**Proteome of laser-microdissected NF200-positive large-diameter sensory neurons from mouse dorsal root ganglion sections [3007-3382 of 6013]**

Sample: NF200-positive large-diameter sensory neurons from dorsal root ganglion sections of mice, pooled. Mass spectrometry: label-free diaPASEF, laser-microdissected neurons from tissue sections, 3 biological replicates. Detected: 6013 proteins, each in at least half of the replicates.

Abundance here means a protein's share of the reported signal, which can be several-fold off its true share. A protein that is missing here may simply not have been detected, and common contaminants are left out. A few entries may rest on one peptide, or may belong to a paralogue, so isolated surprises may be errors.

Rank	Gene	Description	Share (ppm)	Found in
3007	Xpo7	Exportin-7	48	3/3
3008	Mrpl17	Large ribosomal subunit protein bL17m	48	3/3
3009	Sec63	Translocation protein SEC63 homolog	48	3/3
3010	Tstd3	Thiosulfate sulfurtransferase/rhodanese-like domain-containing protein 3	48	3/3
3011	Ifi47	GTP-binding protein	48	3/3
3012	Adissp	Adipose-secreted signaling protein	48	3/3
3013	Serinc1	Serine incorporator 1	48	3/3
3014	Slc66a2	Solute carrier family 66 member 2	48	3/3
3015	Mblac2	Acyl-coenzyme A thioesterase MBLAC2	48	3/3
3016	Mtnd4	NADH-ubiquinone oxidoreductase chain 4	48	3/3
3017	Rras	Ras-related protein R-Ras	48	3/3
3018	Dock5	Dedicator of cytokinesis protein 5	48	3/3
3019	Cyrib	CYFIP-related Rac1 interactor B	48	3/3
3020	Arhgap17	Rho GTPase-activating protein 17	48	3/3
3021	Agk	Acylglycerol kinase, mitochondrial	48	3/3
3022	Kpna6	Importin subunit alpha-7	48	3/3
3023	Bnip3	BCL2/adenovirus E1B 19 kDa protein-interacting protein 3	48	3/3
3024	Thnsl2	Threonine synthase-like 2	48	3/3
3025	Mospd2	Motile sperm domain-containing protein 2	48	3/3
3026	Ddx19a	ATP-dependent RNA helicase DDX19A	48	3/3
3027	Rwdd4	RWD domain-containing protein 4	48	3/3
3028	Zpr1	Zinc finger protein ZPR1	48	3/3
3029	Mrpl2	Large ribosomal subunit protein uL2m	48	3/3
3030	Mark1	Serine/threonine-protein kinase MARK1	47	3/3
3031	Hspa14	Heat shock 70 kDa protein 14	47	3/3
3032	Sspn	Sarcospan	47	3/3
3033	Ranbp10	Ran-binding protein 10	47	3/3
3034	Sec61a2	Protein transport protein Sec61 subunit alpha isoform 2	47	3/3
3035	Tmem192	Transmembrane protein 192	47	3/3
3036	Snrnp40	U5 small nuclear ribonucleoprotein 40 kDa protein	47	3/3
3037	Nubp2	Cytosolic Fe-S cluster assembly factor NUBP2	47	3/3
3038	Sfr1	Swi5-dependent recombination DNA repair protein 1 homolog	47	3/3
3039	Rbms3	RNA-binding motif, single-stranded-interacting protein 3	47	3/3
3040	Rac3	Ras-related C3 botulinum toxin substrate 3	47	3/3
3041	Gprasp2	G-protein coupled receptor-associated sorting protein 2	47	3/3
3042	Msto1	Protein misato homolog 1	47	3/3
3043	Nudt10/Nudt11	Diphosphoinositol polyphosphate phosphohydrolase 3-alpha	47	3/3
3044	Larp6	La-related protein 6	47	3/3
3045	Slc44a1	Choline transporter-like protein 1	47	3/3
3046	Ctps2	CTP synthase 2	47	3/3
3047	Xpnpep1	Xaa-Pro aminopeptidase 1	47	3/3
3048	Klhl9	Kelch-like protein 9	47	3/3
3049	Nt5m	5'(3')-deoxyribonucleotidase, mitochondrial	47	3/3
3050	Galk2	N-acetylgalactosamine kinase	47	3/3
3051	Anapc5	Anaphase-promoting complex subunit 5	47	3/3
3052	Uqcc3	Ubiquinol-cytochrome-c reductase complex assembly factor 3	47	3/3
3053	Casd1	N-acetylneuraminate (7)9-O-acetyltransferase	47	3/3
3054	Smarcal1	SWI/SNF-related matrix-associated actin-dependent regulator of chromatin subfamily A-like protein 1	47	3/3
3055	Akap13	A-kinase anchor protein 13	47	3/3
3056	Hif1an	Hypoxia-inducible factor 1-alpha inhibitor	47	3/3
3057	Mvk	Mevalonate kinase	47	3/3
3058	Scamp5	Secretory carrier-associated membrane protein 5	47	3/3
3059	Armc6	Armadillo repeat-containing protein 6	47	3/3
3060	Nicn1	Nicolin-1	47	3/3
3061	Scrn3	Secernin-3	47	3/3
3062	Poldip3	Polymerase delta-interacting protein 3	47	3/3
3063	Opcml	Opioid binding protein/cell adhesion molecule-like	47	3/3
3064	Chmp7	Charged multivesicular body protein 7	47	3/3
3065	Elac2	Zinc phosphodiesterase ELAC protein 2	47	3/3
3066	Rnpep	Aminopeptidase B	47	3/3
3067	Ndufaf7	Protein arginine methyltransferase NDUFAF7, mitochondrial	47	3/3
3068	Psmg1	Proteasome assembly chaperone 1	47	3/3
3069	Tex2	Testis-expressed protein 2	47	3/3
3070	Nup107	Nuclear pore complex protein Nup107	47	3/3
3071	Sec23b	Protein transport protein Sec23B	47	3/3
3072	Kbtbd2	Kelch repeat and BTB domain-containing protein 2	47	3/3
3073	Crbn	Protein cereblon	47	3/3
3074	Syap1	Synapse-associated protein 1	47	3/3
3075	Clpb	Mitochondrial disaggregase	47	3/3
3076	Galnt2	Polypeptide N-acetylgalactosaminyltransferase 2	47	3/3
3077	Txlna	Alpha-taxilin	46	3/3
3078	Trappc2l	Trafficking protein particle complex subunit 2-like protein	46	3/3
3079	Rpap3	RNA polymerase II-associated protein 3	46	3/3
3080	Acad12	Acyl-Coenzyme A dehydrogenase family, member 12	46	3/3
3081	Inpp5j	Phosphatidylinositol 4,5-bisphosphate 5-phosphatase A	46	3/3
3082	Pofut1	GDP-fucose protein O-fucosyltransferase 1	46	3/3
3083	Elp3	Elongator complex protein 3	46	3/3
3084	Gcsh	Glycine cleavage system H protein, mitochondrial	46	3/3
3085	Q91V76	Ester hydrolase C11orf54 homolog	46	3/3
3086	Dnajc2	DnaJ homolog subfamily C member 2	46	3/3
3087	Mad1l1	Mitotic spindle assembly checkpoint protein MAD1	46	3/3
3088	Arf6	ADP-ribosylation factor 6	46	3/3
3089	Ttll12	Tubulin--tyrosine ligase-like protein 12	46	3/3
3090	Trip10	Cdc42-interacting protein 4	46	3/3
3091	Mtarc2	Mitochondrial amidoxime reducing component 2	46	3/3
3092	Umps	Uridine 5'-monophosphate synthase	46	3/3
3093	Myh11	Myosin-11	46	3/3
3094	Src	Proto-oncogene tyrosine-protein kinase Src	46	3/3
3095	Tnik	Traf2 and NCK-interacting protein kinase	46	3/3
3096	Smarca5	SWI/SNF-related matrix-associated actin-dependent regulator of chromatin subfamily A member 5	46	3/3
3097	Ubr3	E3 ubiquitin-protein ligase UBR3	46	3/3
3098	Arfgap1	ADP-ribosylation factor GTPase-activating protein 1	46	3/3
3099	Rbm12	RNA-binding protein 12	46	3/3
3100	Tmem115	Transmembrane protein 115	46	3/3
3101	Tro	Tro protein	46	3/3
3102	Foxk1	Forkhead box protein K1	46	3/3
3103	Znf583	Zinc finger protein 583	46	2/3
3104	Naa20	N-alpha-acetyltransferase 20	46	3/3
3105	Mrpl22	Large ribosomal subunit protein uL22m	46	3/3
3106	Cd151	CD151 antigen	46	3/3
3107	Kif3a	Kinesin-like protein KIF3A	46	3/3
3108	Ccdc22	Coiled-coil domain-containing protein 22	45	3/3
3109	Fut8	Alpha-(1,6)-fucosyltransferase	45	3/3
3110	Aven	Cell death regulator Aven	45	3/3
3111	Tbc1d4	TBC1 domain family member 4	45	3/3
3112	Efemp1	EGF-containing fibulin-like extracellular matrix protein 1	45	3/3
3113	Ntrk3	NT-3 growth factor receptor	45	3/3
3114	Rptor	Regulatory-associated protein of mTOR	45	3/3
3115	Stom	Stomatin	45	3/3
3116	Gorasp1	Golgi reassembly-stacking protein 1	45	3/3
3117	Ago3	Protein argonaute-3	45	3/3
3118	Efl1	Elongation factor-like GTPase 1	45	3/3
3119	Spryd4	SPRY domain-containing protein 4	45	3/3
3120	Limk1	LIM domain kinase 1	45	3/3
3121	Celf6	CUGBP Elav-like family member 6	45	3/3
3122	Kifap3	Kinesin-associated protein 3	45	3/3
3123	Kiaa0319l	Dyslexia-associated protein KIAA0319-like protein	45	3/3
3124	Med11	Mediator of RNA polymerase II transcription subunit 11	45	3/3
3125	Ppp6r1	Serine/threonine-protein phosphatase 6 regulatory subunit 1	45	3/3
3126	Dpf2	Zinc finger protein ubi-d4	45	3/3
3127	Hebp2	Heme-binding protein 2	45	3/3
3128	Dcun1d2	DCN1-like protein 2	45	3/3
3129	Lsm4	U6 snRNA-associated Sm-like protein LSm4	45	3/3
3130	Sars2	Serine--tRNA ligase, mitochondrial	45	3/3
3131	Kcmf1	E3 ubiquitin-protein ligase KCMF1	45	3/3
3132	Armcx3	Armadillo repeat-containing X-linked protein 3	45	3/3
3133	Arhgap39	Rho GTPase-activating protein 39	45	3/3
3134	Glcci1	Glucocorticoid-induced transcript 1 protein	45	3/3
3135	Nup88	Nuclear pore complex protein Nup88	45	3/3
3136	Gtf2f2	General transcription factor IIF subunit 2	45	3/3
3137	Ca1	Carbonic anhydrase 1	45	3/3
3138	Fkbp15	FK506-binding protein 15	45	3/3
3139	Smarcd2	SWI/SNF-related matrix-associated actin-dependent regulator of chromatin subfamily D member 2	45	3/3
3140	Ppm1e	Protein phosphatase 1E	45	3/3
3141	Fam234b	Protein FAM234B	45	3/3
3142	Cdc42bpa	Serine/threonine-protein kinase MRCK alpha	45	3/3
3143	Ndufaf5	Arginine-hydroxylase NDUFAF5, mitochondrial	45	3/3
3144	Arhgef17	Rho guanine nucleotide exchange factor 17	45	3/3
3145	Mettl7a1	Methyltransferase like 7A1	45	3/3
3146	Slc30a6	Zinc transporter 6	45	3/3
3147	Stxbp6	Syntaxin-binding protein 6	45	3/3
3148	Clpx	ATP-dependent clpX-like chaperone, mitochondrial	45	3/3
3149	Pafah1b2	Platelet-activating factor acetylhydrolase IB subunit alpha2	45	3/3
3150	Alcam	CD166 antigen	45	3/3
3151	Plxdc2	Plexin domain-containing protein 2	45	3/3
3152	Pik3r4	Phosphoinositide 3-kinase regulatory subunit 4	45	3/3
3153	Hopx	Homeodomain-only protein	45	3/3
3154	Sv2b	Synaptic vesicle glycoprotein 2B	45	3/3
3155	Wdr48	WD repeat-containing protein 48	45	3/3
3156	Asl	Argininosuccinate lyase	44	3/3
3157	Wdr91	WD repeat-containing protein 91	44	3/3
3158	Pfkl	ATP-dependent 6-phosphofructokinase, liver type	44	3/3
3159	Carmil2	Capping protein, Arp2/3 and myosin-I linker protein 2	44	3/3
3160	Gm56451	Predicted gene, 56451	44	3/3
3161	Ccs	Copper chaperone for superoxide dismutase	44	3/3
3162	Timp2	Metalloproteinase inhibitor 2	44	3/3
3163	Akr1b10	Aldo-keto reductase family 1, member B10 (aldose reductase)	44	3/3
3164	Trim3	Tripartite motif-containing protein 3	44	3/3
3165	Jak1	Tyrosine-protein kinase JAK1	44	3/3
3166	Rab35	Ras-related protein Rab-35	44	3/3
3167	Scarb2	Lysosome membrane protein 2	44	3/3
3168	Tap1	Antigen peptide transporter 1	44	3/3
3169	Tigar	Fructose-2,6-bisphosphatase TIGAR	44	3/3
3170	Sdhc	Succinate dehydrogenase cytochrome b560 subunit, mitochondrial	44	3/3
3171	Selenbp1	Methanethiol oxidase	44	3/3
3172	Fryl	FRY like transcription coactivator	44	3/3
3173	Ankhd1	Ankyrin repeat and KH domain containing 1	44	3/3
3174	Cnot1	CCR4-NOT transcription complex subunit 1	44	3/3
3175	Zftraf1	Zinc finger TRAF-type-containing protein 1	44	3/3
3176	Exoc8	Exocyst complex component 8	44	3/3
3177	Col6a5	Collagen alpha-5(VI) chain	44	3/3
3178	Mrpl44	Large ribosomal subunit protein mL44	44	3/3
3179	Cd47	Leukocyte surface antigen CD47	44	3/3
3180	Pqbp1	Polyglutamine-binding protein 1	44	3/3
3181	Wasf1	Actin-binding protein WASF1	44	3/3
3182	Dmac2l	ATP synthase subunit s, mitochondrial	44	3/3
3183	Snx15	Sorting nexin-15	44	3/3
3184	Armc8	Armadillo repeat-containing protein 8	44	3/3
3185	Ankfy1	Rabankyrin-5	44	3/3
3186	Oasl2	2'-5'-oligoadenylate synthase-like protein 2	44	3/3
3187	Vps39	Vam6/Vps39-like protein	44	3/3
3188	Psme4	Proteasome activator complex subunit 4	44	3/3
3189	Mvb12b	Multivesicular body subunit 12B	44	3/3
3190	Mrpl46	Large ribosomal subunit protein mL46	44	3/3
3191	Capn8	Calpain-8	44	3/3
3192	Arsb	Arylsulfatase B	44	3/3
3193	Nup153	Nuclear pore complex protein Nup153	44	3/3
3194	Agrn	Agrin	44	3/3
3195	Rit2	GTP-binding protein Rit2	44	3/3
3196	Rabgef1	Rab5 GDP/GTP exchange factor	44	3/3
3197	Tbc1d15	TBC1 domain family member 15	44	3/3
3198	Mfap1a/Mfap1b	Microfibrillar-associated protein 1A	43	3/3
3199	Gatad2b	Transcriptional repressor p66-beta	43	3/3
3200	Mcpt4	Mast cell protease 4	43	3/3
3201	Rbm17	Splicing factor 45	43	3/3
3202	Cpeb3	Cytoplasmic polyadenylation element-binding protein 3	43	3/3
3203	Nherf2	Na(+)/H(+) exchange regulatory cofactor NHE-RF2	43	3/3
3204	Arl6ip1	ADP-ribosylation factor-like protein 6-interacting protein 1	43	3/3
3205	Lgalsl	Galectin-related protein	43	3/3
3206	Borcs8	BLOC-1-related complex subunit 8	43	3/3
3207	Tfcp2	Alpha-globin transcription factor CP2	43	3/3
3208	Anxa4	Annexin A4	43	3/3
3209	Abhd14b	Putative protein-lysine deacylase ABHD14B	43	3/3
3210	Timm23	Mitochondrial import inner membrane translocase subunit Tim23	43	3/3
3211	Ahcyl2	Putative adenosylhomocysteinase 3	43	3/3
3212	Aspscr1	Tether containing UBX domain for GLUT4	43	3/3
3213	Rnf220	E3 ubiquitin-protein ligase Rnf220	43	3/3
3214	Smc1a	Structural maintenance of chromosomes protein 1A	43	3/3
3215	Trim67	Tripartite motif-containing protein 67	43	3/3
3216	Msmo1	Methylsterol monooxygenase 1	43	3/3
3217	Adam10	Disintegrin and metalloproteinase domain-containing protein 10	43	3/3
3218	Plcb4	1-phosphatidylinositol 4,5-bisphosphate phosphodiesterase	43	3/3
3219	Nf1	Neurofibromin	43	3/3
3220	Nacc1	Nucleus accumbens-associated protein 1	43	3/3
3221	Nup50	Nuclear pore complex protein Nup50	43	3/3
3222	Frmd4a	FERM domain-containing protein 4A	43	3/3
3223	Irf3	Interferon regulatory factor 3	43	3/3
3224	Man2b2	Epididymis-specific alpha-mannosidase	43	3/3
3225	Nlrx1	NLR family member X1	43	3/3
3226	Stk25	Serine/threonine-protein kinase 25	43	3/3
3227	Tsc22d1	TSC22 domain family protein 1	43	3/3
3228	Strn4	Striatin-4	43	3/3
3229	Znfx1	NFX1-type zinc finger-containing protein 1	43	3/3
3230	Mark2	Serine/threonine-protein kinase MARK2	43	3/3
3231	Timm29	Mitochondrial import inner membrane translocase subunit Tim29	43	3/3
3232	Afap1l2	Actin filament-associated protein 1-like 2	43	3/3
3233	Snx9	Sorting nexin-9	43	3/3
3234	Mon2	Protein MON2 homolog	43	3/3
3235	Pcsk2	Neuroendocrine convertase 2	42	3/3
3236	Synrg	Synergin gamma	42	3/3
3237	Miga1	Mitoguardin 1	42	3/3
3238	Ncor2	Nuclear receptor corepressor 2	42	3/3
3239	Tecpr1	Tectonin beta-propeller repeat-containing protein 1	42	3/3
3240	Dpp6	A-type potassium channel modulatory protein DPP6	42	3/3
3241	Pklr	Pyruvate kinase PKLR	42	3/3
3242	Supt6h	Transcription elongation factor SPT6	42	3/3
3243	Prkag2	5'-AMP-activated protein kinase subunit gamma-2	42	3/3
3244	Ttyh1	Protein tweety homolog 1	42	3/3
3245	Snx5	Sorting nexin-5	42	3/3
3246	Pepd	Xaa-Pro dipeptidase	42	3/3
3247	Pdp1	[Pyruvate dehydrogenase [acetyl-transferring]]-phosphatase 1, mitochondrial	42	3/3
3248	Asns	Asparagine synthetase [glutamine-hydrolyzing]	42	3/3
3249	Slc35e1	Solute carrier family 35 member E1	42	3/3
3250	Nans	N-acetylneuraminate-9-phosphate synthase	42	3/3
3251	Pfas	Phosphoribosylformylglycinamidine synthase	42	3/3
3252	Kdsr	3-ketodihydrosphingosine reductase	42	3/3
3253	Gpx3	Glutathione peroxidase 3	42	3/3
3254	Eogt	EGF domain-specific O-linked N-acetylglucosamine transferase	42	3/3
3255	Syt11	Synaptotagmin-11	42	3/3
3256	Gnaz	Guanine nucleotide-binding protein G(z) subunit alpha	42	3/3
3257	Dus3l	tRNA-dihydrouridine(47) synthase [NAD(P)(+)]-like	42	3/3
3258	Scpep1	Retinoid-inducible serine carboxypeptidase	42	3/3
3259	Rap2a	Ras-related protein Rap-2a	42	3/3
3260	Elmod2	ELMO domain-containing protein 2	42	3/3
3261	Dhdh	Trans-1,2-dihydrobenzene-1,2-diol dehydrogenase	42	3/3
3262	Cnksr2	Connector enhancer of kinase suppressor of ras 2	42	3/3
3263	Slc44a2	Choline transporter-like protein 2	42	3/3
3264	Pafah1b3	Platelet-activating factor acetylhydrolase IB subunit alpha1	42	3/3
3265	Pex10	Peroxisome biogenesis factor 10	42	3/3
3266	Sart1	U4/U6.U5 tri-snRNP-associated protein 1	42	3/3
3267	Dpp9	Dipeptidyl peptidase 9	42	3/3
3268	Snrpe	Small nuclear ribonucleoprotein E	42	3/3
3269	Naa30	N-alpha-acetyltransferase 30	42	3/3
3270	Lin7c	Protein lin-7 homolog C	42	3/3
3271	Znrd2	Protein ZNRD2	42	3/3
3272	Pmm2	Phosphomannomutase 2	42	3/3
3273	Nrbf2	Nuclear receptor-binding factor 2	42	3/3
3274	Rpa1	Replication protein A 70 kDa DNA-binding subunit	42	3/3
3275	Chd2	Chromodomain-helicase-DNA-binding protein 2	42	3/3
3276	Irs2	Insulin receptor substrate 2	42	3/3
3277	Pak2	Serine/threonine-protein kinase PAK 2	42	3/3
3278	Rps6ka2	Ribosomal protein S6 kinase alpha-2	42	3/3
3279	Prkcb	Protein kinase C beta type	42	3/3
3280	Rhog	Rho-related GTP-binding protein RhoG	42	3/3
3281	Tle4	Transducin-like enhancer protein 4	42	3/3
3282	Cpne2	Copine-2	42	3/3
3283	Ralb	Ras-related protein Ral-B	42	3/3
3284	Arhgef40	Rho guanine nucleotide exchange factor 40	42	3/3
3285	Cuedc2	CUE domain-containing protein 2	42	3/3
3286	Tgm2	Protein-glutamine gamma-glutamyltransferase 2	42	3/3
3287	Pdxp	Chronophin	42	3/3
3288	Camlg	Guided entry of tail-anchored proteins factor CAMLG	42	3/3
3289	Rapgef4	Rap guanine nucleotide exchange factor 4	42	3/3
3290	Trpv2	Transient receptor potential cation channel subfamily V member 2	42	3/3
3291	Cfb	Complement factor B	42	3/3
3292	Tagln	Transgelin	42	3/3
3293	Hsd17b7	3-keto-steroid reductase/17-beta-hydroxysteroid dehydrogenase 7	41	3/3
3294	Scn1b	Sodium channel regulatory subunit beta-1	41	3/3
3295	Aldh1l1	Cytosolic 10-formyltetrahydrofolate dehydrogenase	41	3/3
3296	Tm7sf2	Delta(14)-sterol reductase TM7SF2	41	3/3
3297	Wdr12	Ribosome biogenesis protein WDR12	41	3/3
3298	Clstn1	Calsyntenin-1	41	3/3
3299	Rab2b	Ras-related protein Rab-2B	41	3/3
3300	Madd	MAP kinase-activating death domain protein	41	3/3
3301	Dut	Deoxyuridine 5'-triphosphate nucleotidohydrolase	41	3/3
3302	Scg2	Secretogranin-2	41	3/3
3303	Limch1	LIM and calponin homology domains-containing protein 1	41	3/3
3304	Hectd4	HECT domain E3 ubiquitin protein ligase 4	41	3/3
3305	Adam17	Disintegrin and metalloproteinase domain-containing protein 17	41	3/3
3306	Mrps18b	Small ribosomal subunit protein mS40	41	3/3
3307	Ppp2r5d	Serine/threonine-protein phosphatase 2A 56 kDa regulatory subunit	41	3/3
3308	Hrg	Histidine-rich glycoprotein	41	3/3
3309	Syt2	Synaptotagmin-2	41	3/3
3310	Nacc2	Nucleus accumbens-associated protein 2	41	3/3
3311	Srp19	Signal recognition particle 19 kDa protein	41	3/3
3312	Igbp1	Immunoglobulin-binding protein 1	41	3/3
3313	Ubtf	Nucleolar transcription factor 1	41	3/3
3314	Rbm6	RNA binding motif protein 6	41	3/3
3315	Ttbk2	Tau-tubulin kinase 2	41	3/3
3316	Ncbp2as2	RIKEN cDNA 0610012G03 gene	41	3/3
3317	Htra2	Serine protease HTRA2, mitochondrial	41	3/3
3318	Colgalt1	Procollagen galactosyltransferase 1	41	3/3
3319	Rab8b	Ras-related protein Rab-8B	41	3/3
3320	Anxa3	Annexin A3	41	3/3
3321	Nup155	Nuclear pore complex protein Nup155	41	3/3
3322	Lyz1	Lysozyme C-1	41	3/3
3323	Zfand6	AN1-type zinc finger protein 6	41	3/3
3324	Fntb	Protein farnesyltransferase subunit beta	41	3/3
3325	Ptpa	Serine/threonine-protein phosphatase 2A activator	41	3/3
3326	Snx18	Sorting nexin-18	41	3/3
3327	Plxnb2	Plexin-B2	41	3/3
3328	Coq6	Ubiquinone biosynthesis monooxygenase COQ6, mitochondrial	41	3/3
3329	Ppp3cb	Serine/threonine-protein phosphatase 2B catalytic subunit beta isoform	41	3/3
3330	Ptges	Prostaglandin E synthase	41	3/3
3331	Raver1	Ribonucleoprotein PTB-binding 1	41	3/3
3332	Sigmar1	Sigma non-opioid intracellular receptor 1	41	3/3
3333	P4ha1	Prolyl 4-hydroxylase subunit alpha-1	41	3/3
3334	Ret	Proto-oncogene tyrosine-protein kinase receptor Ret	41	3/3
3335	Fgf12	Fibroblast growth factor 12	41	3/3
3336	Fto	Alpha-ketoglutarate-dependent dioxygenase FTO	41	3/3
3337	Itpr3	Inositol 1,4,5-trisphosphate-gated calcium channel ITPR3	41	3/3
3338	Abcb9	ABC-type oligopeptide transporter ABCB9	41	3/3
3339	Slc38a10	Solute carrier family 38 member 10	41	3/3
3340	Smim8	Small integral membrane protein 8	41	3/3
3341	Nup43	Nucleoporin Nup43	41	3/3
3342	Crtac1	Cartilage acidic protein 1	41	3/3
3343	Crnkl1	Crooked neck-like protein 1	41	3/3
3344	Elp2	Elongator complex protein 2	41	3/3
3345	Ddx20	Probable ATP-dependent RNA helicase DDX20	40	3/3
3346	Rigi	Antiviral innate immune response receptor RIG-I	40	3/3
3347	Tbl1x	F-box-like/WD repeat-containing protein TBL1X	40	3/3
3348	Spats2l	SPATS2-like protein	40	3/3
3349	Kctd12	BTB/POZ domain-containing protein KCTD12	40	3/3
3350	Saraf	Store-operated calcium entry-associated regulatory factor	40	3/3
3351	Actr3b	Actin-related protein 3B	40	3/3
3352	Ccdc93	Coiled-coil domain-containing protein 93	40	3/3
3353	Pcm1	Pericentriolar material 1 protein	40	3/3
3354	Ndn	Necdin	40	3/3
3355	Cdnf	Cerebral dopamine neurotrophic factor	40	3/3
3356	Cryl1	Lambda-crystallin homolog	40	3/3
3357	Cdc42ep4	Cdc42 effector protein 4	40	3/3
3358	Dek	Protein DEK	40	3/3
3359	Grid2ip	Delphilin	40	3/3
3360	Nup54	Nuclear pore complex protein Nup54	40	3/3
3361	Zfyve28	Lateral signaling target protein 2 homolog	40	3/3
3362	Mrpl54	Large ribosomal subunit protein mL54	40	3/3
3363	Irgm1	Immunity-related GTPase family M protein 1	40	3/3
3364	Sfxn1	Sideroflexin-1	40	3/3
3365	Atp6ap2	Renin receptor	40	3/3
3366	Ubqln4	Ubiquilin-4	40	3/3
3367	Snap23	Synaptosomal-associated protein 23	40	3/3
3368	Smarce1	SWI/SNF-related matrix-associated actin-dependent regulator of chromatin subfamily E member 1	40	3/3
3369	Dipk2a	Divergent protein kinase domain 2A	40	3/3
3370	Ybx3	Y-box-binding protein 3	40	3/3
3371	Rims2	Regulating synaptic membrane exocytosis protein 2	40	3/3
3372	Adam22	Disintegrin and metalloproteinase domain-containing protein 22	40	3/3
3373	Plekhd1	Pleckstrin homology domain-containing family D member 1	40	3/3
3374	Lsm2	U6 snRNA-associated Sm-like protein LSm2	40	3/3
3375	Pfdn5	Prefoldin subunit 5	40	3/3
3376	Pelp1	Proline-, glutamic acid- and leucine-rich protein 1	40	3/3
3377	Pgm3	Phosphoacetylglucosamine mutase	40	3/3
3378	Thoc1	THO complex subunit 1	40	3/3
3379	Tesc	Calcineurin B homologous protein 3	40	3/3
3380	Rgs7	Regulator of G-protein signaling 7	40	3/3
3381	Ebag9	Receptor-binding cancer antigen expressed on SiSo cells	40	3/3
3382	Aup1	Lipid droplet-regulating VLDL assembly factor AUP1	40	3/3